# Tfap4 – Activator protein 4 in Mus musculus [Q9JIZ5]

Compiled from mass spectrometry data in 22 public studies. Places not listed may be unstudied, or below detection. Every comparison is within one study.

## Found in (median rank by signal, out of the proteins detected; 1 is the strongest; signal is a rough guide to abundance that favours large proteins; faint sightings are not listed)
• lung tumor-derived cells: #1200 of 1800 (1 study)
• blood progenitor cells: #3500 of 8300 (1 study)
• preCFU-E bone marrow progenitors: #2800 of 4400 (1 study)
• anterior presomitic mesoderm: #3800 of 7500 (1 study)
• posterior presomitic mesoderm: #3900 of 7400 (1 study)
• somites: #4000 of 7500 (1 study)
• neural progenitor cells: #3800 of 6300 (1 study)
• IMG microglial cells: #4600 of 8300 (1 study)
• hematopoietic progenitor cells: #4300 of 6600 (1 study)
• ML-1 cells: #4500 of 7100 (1 study)
• embryonic fibroblasts: #4800 of 7700 (1 study)

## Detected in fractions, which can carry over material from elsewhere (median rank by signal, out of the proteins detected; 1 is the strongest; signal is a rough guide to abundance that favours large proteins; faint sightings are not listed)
• embryonic stem cells, nucleus: #1700 of 6700 (1 study)

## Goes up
• LPS + IL-4 stimulation vs naive [primary B cells from mouse lymph nodes, activated in culture]: 5.7× (n=3)
• activated vs naive [primary B cells from mouse lymph nodes]: 45× (n=3)
• LPS and IL-4 (24 h) vs naive [CD19+ B cells sorted from lymph nodes of adult C57BL/6 mice]: 8.6× (n=3)
• anti-CD40 (40 h) vs naive [B cells purified from lymph nodes of adult C57BL/6 mice]: 5.7× (n=3)
• anti-CD40 + IL-4 (40 h) vs naive [B cells purified from lymph nodes of adult C57BL/6 mice]: 11× (n=3)
• anti-IgM (40 h) vs naive [B cells purified from lymph nodes of adult C57BL/6 mice]: 7.9× (n=3)
• anti-IgM + anti-CD40 (40 h) vs naive [B cells purified from lymph nodes of adult C57BL/6 mice]: 11× (n=3); this study has 2 more such comparisons
• CD3/CD28 stimulation for 48 h vs not stimulated, Foxk1 knockout [CD8+ T cells from wild-type mice]: 1.7× (n=4)
• CYLD-deficient vs wild-type, day 4 of reprogramming [mouse embryonic fibroblasts and early iPSC colonies during reprogramming with Yamanaka factors]: 3.9× (n=3)
• 48 h vs 0 h [mouse embryonic stem cell-derived gastruloids]: 2.6× (n=3)
• 72 h vs 0 h [mouse embryonic stem cell-derived gastruloids]: 2.2× (n=3)
• 96 h vs 0 h [mouse embryonic stem cell-derived gastruloids]: 2.2× (n=3)
• 120 h vs 0 h [mouse embryonic stem cell-derived gastruloids]: 2.7× (n=3)

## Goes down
• Ybx1 shRNA knockdown vs non-targeting shRNA [mouse Ba/F3 pro-B cells expressing JAK2 V617F]: 1.6× (n=4)
• anti-CD3 restimulation (4.5 h) vs IL-2 maintained unstimulated, both untreated [mouse cytotoxic T lymphocytes (CD8+ effector T cells) expanded in culture]: 2.1× (n=4)
• 200 nM halofuginone (5 h) vs untreated, in eIF2α S/S cells [mouse embryonic fibroblasts with wild-type eIF2α (S/S)]: 1.3× (n=2)
• 200 nM halofuginone (5 h) vs untreated, in eIF2α A/A cells [mouse embryonic fibroblasts with non-phosphorylatable eIF2α (S51A, A/A)]: 1.4× (n=2)
• serum/LIF steady state vs 2iL ground state [mouse E14Tg2a embryonic stem cells]: 1.7× (n=3)
• 2iL to serum/LIF for 1 day vs 2iL [mouse E14Tg2a embryonic stem cells]: 1.7× (n=3)
• 2iL to serum/LIF for 7 days vs 2iL [mouse E14Tg2a embryonic stem cells]: 1.8× (n=3)
• alectinib vs DMSO [mouse lung tumor-derived cells expressing Eml4-Alk variant 1]: quantified only in V1 DMSO (n=4)
• lorlatinib vs DMSO [mouse lung tumor-derived cells expressing Eml4-Alk variant 1]: quantified only in V1 DMSO (n=4)
• lorlatinib vs DMSO [mouse lung tumor-derived cells expressing Eml4-Alk variant 3]: quantified only in V3 DMSO (n=4)
• pathogenic Th2 (TSLP + anti-GITR) vs classical Th2 polarisation, in HDAC1 knockout cells [in vitro polarised CD4+ T cells from spleen and lymph nodes of mice]: 1.3× (n=4)

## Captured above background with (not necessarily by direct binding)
• wild-type Emu enhancer bait vs Emu enhancer with reversed CORE sequence bait [DNA pull-downs from nuclear extracts of mouse 38B9 pre-B lymphoma cells]: 5.7× (n=6)
• TET1 pull-down from wild-type cells vs Tet1 knockout cells [anti-TET1 ChIP-MS pull-downs from mouse embryonic stem cells grown in serum plus LIF]: quantified only in wild type (n=3)

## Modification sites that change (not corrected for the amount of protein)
• S124 phosphorylation (Q9JIZ5): dexamethasone vs untreated, both insulin-stimulated [mouse 3T3-L1 adipocytes differentiated in culture]: 2× higher (n=4)
• S124 phosphorylation (Q9JIZ5): TNF vs untreated, both insulin-stimulated [mouse 3T3-L1 adipocytes differentiated in culture]: 2.1× higher (n=4)
• S124 phosphorylation (Q9JIZ5): dexamethasone vs untreated, both unstimulated [mouse 3T3-L1 adipocytes differentiated in culture]: 2.1× higher (n=4)
• S124 phosphorylation (Q9JIZ5): HBSS starvation (1 h) vs fed DMEM, in ULK1-re-expressing cells [ULK1/ULK2 double knockout mouse embryonic fibroblasts]: 1.6× lower (n=5)
• S139 phosphorylation (Q9JIZ5): HBSS starvation (1 h) vs fed DMEM, in ULK1-re-expressing cells [ULK1/ULK2 double knockout mouse embryonic fibroblasts]: 1.5× lower (n=5)